Danio rerio nudt2 (Bis(5'-nucleosyl)-tetraphosphatase [asymmetrical])

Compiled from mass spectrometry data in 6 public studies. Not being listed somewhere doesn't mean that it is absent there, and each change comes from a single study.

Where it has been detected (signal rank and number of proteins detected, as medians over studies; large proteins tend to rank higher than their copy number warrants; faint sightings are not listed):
embryo [rank 1500 of 3800 (1 study)]
liver [rank 2000 of 5200 (1 study)]
sperm [rank 2500 of 4700 (1 study)]
PAC2 cells [rank 3600 of 6400 (1 study)]
ventricle [rank 3300 of 5000 (1 study)]
atrium [rank 3500 of 5300 (1 study)]
larval trunk [rank 3700 of 5700 (1 study)]

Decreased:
zebrafish PAC2 embryonic cell line cultured cells; day 18 (early stationary phase) vs day 7 (mid-exponential phase): 1.9-fold (n=3)